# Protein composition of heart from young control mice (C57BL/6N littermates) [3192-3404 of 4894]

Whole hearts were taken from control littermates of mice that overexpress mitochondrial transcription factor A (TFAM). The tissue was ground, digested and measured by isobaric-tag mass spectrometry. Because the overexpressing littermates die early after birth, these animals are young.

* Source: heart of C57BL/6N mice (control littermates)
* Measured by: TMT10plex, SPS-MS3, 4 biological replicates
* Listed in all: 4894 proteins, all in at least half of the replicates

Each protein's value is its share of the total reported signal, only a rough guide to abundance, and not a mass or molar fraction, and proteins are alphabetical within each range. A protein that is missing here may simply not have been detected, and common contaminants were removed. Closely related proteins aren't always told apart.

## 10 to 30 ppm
gene	protein name
Abcb1a/Abcb1b	ATP-dependent translocase ABCB1
Abhd18	Protein ABHD18
Adamtsl4	ADAMTS-like protein 4
Afap1l1	Actin filament-associated protein 1-like 1
AI182371	Expressed sequence AI182371
Anapc1	Anaphase-promoting complex subunit 1
Ankrd49	Ankyrin repeat domain-containing protein 49
Ap3m1	AP-3 complex subunit mu-1
Apoc4	Apolipoprotein C-IV
App	Amyloid-beta precursor protein
Arfip2	Arfaptin-2
Arl6ip4	ADP-ribosylation factor-like protein 6-interacting protein 4
Atf7	Cyclic AMP-dependent transcription factor ATF-7
Atp1b3	Sodium/potassium-transporting ATPase subunit beta-3
Bcap29	B-cell receptor-associated protein 29
Bcl10	B-cell lymphoma/leukemia 10
Bloc1s4	Biogenesis of lysosome-related organelles complex 1 subunit 4
Bnip3	BCL2/adenovirus E1B 19 kDa protein-interacting protein 3
Brd3	Bromodomain-containing protein 3
Brd8	Bromodomain-containing protein 8
Brox	BRO1 domain-containing protein BROX
Cacna1c	Voltage-dependent L-type calcium channel subunit alpha-1C
Cacnb3	Voltage-dependent L-type calcium channel subunit beta-3
Camsap1	Calmodulin-regulated spectrin-associated protein 1
Cbl	E3 ubiquitin-protein ligase CBL
Ccdc88b	Coiled-coil domain-containing protein 88B
Ccm2	Cerebral cavernous malformations protein 2 homolog
Cd2bp2	CD2 antigen cytoplasmic tail-binding protein 2
Cd300lg	CMRF35-like molecule 9
Cebpg	CCAAT/enhancer-binding protein gamma
Cenpc	Centromere protein C
Cep68	Centrosomal protein of 68 kDa
Cnot9	CCR4-NOT transcription complex subunit 9
Coa5	Cytochrome c oxidase assembly factor 5
Coa8	Cytochrome c oxidase assembly factor 8
Commd3	COMM domain-containing protein 3
Copz1	Coatomer subunit zeta-1
Cpe	Carboxypeptidase E
Cpeb3	Cytoplasmic polyadenylation element-binding protein 3
Cplx2	Complexin-2
Crebbp	Histone lysine acetyltransferase CREBBP
Crnkl1	Crooked neck-like protein 1
Cryzl2	Quinone oxidoreductase-like protein 2
Csdc2	Cold shock domain-containing protein C2
Csnk2a2	Casein kinase II subunit alpha'
Cwc27	Spliceosome-associated protein CWC27 homolog
Dap	Death-associated protein 1
Dapk3	Death-associated protein kinase 3
Dennd1a	DENN domain-containing protein 1A
Dffa	DNA fragmentation factor subunit alpha
Dhrs13	Dehydrogenase/reductase SDR family member 13
Dhx38	Pre-mRNA-splicing factor ATP-dependent RNA helicase PRP16
Diablo	Diablo IAP-binding mitochondrial protein
Dnajb5	DnaJ homolog subfamily B member 5
Dok7	Protein Dok-7
Drap1	Dr1-associated corepressor
Dus3l	tRNA-dihydrouridine(47) synthase [NAD(P)(+)]-like
Eif3f	Eukaryotic translation initiation factor 3 subunit F
Eif3m	Eukaryotic translation initiation factor 3 subunit M
Eln	Elastin
Elp3	Elongator complex protein 3
Epdr1	Mammalian ependymin-related protein 1
Erlec1	Endoplasmic reticulum lectin 1
Exoc2	Exocyst complex component 2
Fry	Protein furry homolog
Gls	Glutaminase kidney isoform, mitochondrial
Gna12	Guanine nucleotide-binding protein subunit alpha-12
Gnl3	Guanine nucleotide-binding protein-like 3
Gnpda1	Glucosamine-6-phosphate deaminase 1
Gpatch1	G patch domain-containing protein 1
Grip2	Glutamate receptor interacting protein 2
Gtf3c1	General transcription factor 3C polypeptide 1
Hmga1	High mobility group protein HMG-I/HMG-Y
Hpf1	Histone PARylation factor 1
Hspa12b	Heat shock 70 kDa protein 12B
Ikbkb	Inhibitor of nuclear factor kappa-B kinase subunit beta
Incenp	Inner centromere protein
Ivns1abp	Influenza virus NS1A-binding protein homolog
Kif16b	Kinesin-like protein KIF16B
Kpna1	Importin subunit alpha-5
Lcat	Phosphatidylcholine-sterol acyltransferase
Lcmt1	Leucine carboxyl methyltransferase 1
Leng8	Leukocyte receptor cluster member 8 homolog
Lrch3	DISP complex protein LRCH3
Lrrc57	Leucine-rich repeat-containing protein 57
Lsm2	U6 snRNA-associated Sm-like protein LSm2
Luc7l	Putative RNA-binding protein Luc7-like 1
Lyrm2	LYR motif-containing protein 2
Mef2c	Myocyte-specific enhancer factor 2C
Mier1	Mesoderm induction early response protein 1
Mrm1	rRNA methyltransferase 1, mitochondrial
Mtmr6	Phosphatidylinositol-3,5-bisphosphate 3-phosphatase MTMR6
Mtus2	Microtubule-associated tumor suppressor candidate 2 homolog
Naa35	N-alpha-acetyltransferase 35, NatC auxiliary subunit
Nbea	Neurobeachin
Nckap1	Nck-associated protein 1
Ndufaf6	NADH dehydrogenase (ubiquinone) complex I, assembly factor 6
Nfatc1	Nuclear factor of activated T-cells, cytoplasmic 1
Nisch	Nischarin
Nos3	Nitric oxide synthase 3
Npy	Pro-neuropeptide Y
Ntmt1	N-terminal Xaa-Pro-Lys N-methyltransferase 1
Nup88	Nuclear pore complex protein Nup88
Nvl	Nuclear valosin-containing protein-like
Oma1	Metalloendopeptidase OMA1, mitochondrial
Palm	Paralemmin-1
Pard3b	Partitioning defective 3 homolog B
Parg	Poly(ADP-ribose) glycohydrolase
Pawr	PRKC apoptosis WT1 regulator protein
Pdzd11	PDZ domain-containing protein 11
Pepd	Xaa-Pro dipeptidase
Pex39	Peroxisomal biogenesis factor 39
Phf10	PHD finger protein 10
Plrg1	Pleiotropic regulator 1
Pnpla2	Patatin-like phospholipase domain-containing protein 2
Poglut1	Protein O-glucosyltransferase 1
Poglut3	Protein O-glucosyltransferase 3
Pold3	DNA polymerase delta subunit 3
Polr2d	DNA-directed RNA polymerase II subunit RPB4
Polr2f	DNA-directed RNA polymerases I, II, and III subunit RPABC2
Pon2	Serum paraoxonase/arylesterase 2
Pop7	Ribonuclease P protein subunit p20
Ppih	Peptidyl-prolyl cis-trans isomerase H
Ppm1j	Protein phosphatase 1J
Ppp1r9a	Neurabin-1
Ppp2r5e	Serine/threonine-protein phosphatase 2A 56 kDa regulatory subunit epsilon isoform
Ppp6r2	Serine/threonine-protein phosphatase 6 regulatory subunit 2
Psmb10	Proteasome subunit beta type-10
Psmd8	26S proteasome non-ATPase regulatory subunit 8
Ptn	Pleiotrophin
Ptrhd1	Putative peptidyl-tRNA hydrolase PTRHD1
Pyurf	Protein preY, mitochondrial
Rabggta	Geranylgeranyl transferase type-2 subunit alpha
Rabif	Guanine nucleotide exchange factor MSS4
Ralgapb	Ral GTPase-activating protein subunit beta
Rbm38	RNA-binding protein 38
Rbm5	RNA-binding protein 5
Rbms2	RNA-binding motif, single-stranded-interacting protein 2
Rbx1	E3 ubiquitin-protein ligase RBX1
Retreg1	Reticulophagy regulator 1
Rhoc	Rho-related GTP-binding protein RhoC
Rhog	Rho-related GTP-binding protein RhoG
Ring1	E3 ubiquitin-protein ligase RING1
Ripor1	Rho family-interacting cell polarization regulator 1
Rnf113a2	Ring finger protein 113A2
Rp2	Protein XRP2
Rrp7a	Ribosomal RNA-processing protein 7 homolog A
Rsc1a1	Regulatory solute carrier protein family 1 member 1
Rsf1	Remodeling and spacing factor 1
Rwdd4	RWD domain-containing protein 4
Sap130	Histone deacetylase complex subunit SAP130
Scamp3	Secretory carrier-associated membrane protein 3
Sel1l	Protein sel-1 homolog 1
Setd1a	Histone-lysine N-methyltransferase SETD1A
Sh2b1	SH2B adapter protein 1
Sik3	Serine/threonine-protein kinase SIK3
Sipa1l2	Signal-induced proliferation-associated 1-like protein 2
Slc20a2	Sodium-dependent phosphate transporter 2
Slc25a42	Mitochondrial coenzyme A transporter SLC25A42
Snap23	Synaptosomal-associated protein 23
Sod3	Extracellular superoxide dismutase [Cu-Zn]
Srf	Serum response factor
Stk11	Serine/threonine-protein kinase STK11
Strip2	Striatin-interacting proteins 2
Tab1	TGF-beta-activated kinase 1 and MAP3K7-binding protein 1
Taf10	Transcription initiation factor TFIID subunit 10
Taf6	Transcription initiation factor TFIID subunit 6
Tatdn3	Putative deoxyribonuclease TATDN3
Tbc1d4	TBC1 domain family member 4
Tep1	Telomerase protein component 1
Terf2ip	Telomeric repeat-binding factor 2-interacting protein 1
Thtpa	Thiamine-triphosphatase
Tle5	TLE family member 5
Tlk2	Serine/threonine-protein kinase tousled-like 2
Tma16	Translation machinery-associated protein 16
Tmf1	TATA element modulatory factor
Tmod2	Tropomodulin-2
Tmx1	Thioredoxin-related transmembrane protein 1
Tmx4	Thioredoxin-related transmembrane protein 4
Tnpo1	Transportin-1
Tnrc6c	Trinucleotide repeat-containing gene 6C protein
Top3b	DNA topoisomerase 3-beta-1
Tor1aip1	Torsin-1A-interacting protein 1
Trappc13	Trafficking protein particle complex subunit 13
Trio	Triple functional domain protein
Trmt1	tRNA (guanine(26)-N(2))-dimethyltransferase
Trmt5	tRNA (guanine(37)-N(1))-methyltransferase
Uba3	NEDD8-activating enzyme E1 catalytic subunit
Ubl5	Ubiquitin-like protein 5
Ubr3	E3 ubiquitin-protein ligase UBR3
Uqcc5	Ubiquinol-cytochrome c reductase complex assembly factor 5
Usf2	Upstream stimulatory factor 2
Utp14a	U3 small nucleolar RNA-associated protein 14 homolog A
Vma22	Vacuolar ATPase assembly protein VMA22
Vps11	Vacuolar protein sorting-associated protein 11 homolog
Vps26b	Vacuolar protein sorting-associated protein 26B
Vps33a	Vacuolar protein sorting-associated protein 33A
Wbp2	WW domain-binding protein 2
Wdr26	WD repeat-containing protein 26
Wdr33	pre-mRNA 3' end processing protein WDR33
Wdr70	WD repeat-containing protein 70
Xpc	DNA repair protein complementing XP-C cells homolog
Xpnpep3	Xaa-Pro aminopeptidase 3
Xpo1	Exportin-1
Ybx2	Y-box-binding protein 2
Yju2	Splicing factor YJU2
Zcchc3	Zinc finger CCHC domain-containing protein 3
Zhx2	Zinc fingers and homeoboxes protein 2
Znf330	Zinc finger protein 330
Znf385a	Zinc finger protein 385A
Znf830	Zinc finger protein 830
Znfx1	NFX1-type zinc finger-containing protein 1
Zwint	Outer kinetochore KNL1 complex subunit ZWINT